== Calcium binding protein 39 (CAB39), Macaca fascicularis ==

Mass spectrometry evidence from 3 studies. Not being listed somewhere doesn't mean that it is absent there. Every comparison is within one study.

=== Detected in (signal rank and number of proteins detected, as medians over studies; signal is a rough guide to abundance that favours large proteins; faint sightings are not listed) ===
- spinal cord | rank 730 of 5200 (1 study)
- cerebral cortex | rank 980 of 5300 (1 study)
- sperm | rank 930 of 1500 (1 study)

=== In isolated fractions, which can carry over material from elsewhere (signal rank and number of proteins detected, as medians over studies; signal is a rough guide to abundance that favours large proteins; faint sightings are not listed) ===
- cerebral cortex, synaptosomes | rank 1000 of 7900 (1 study)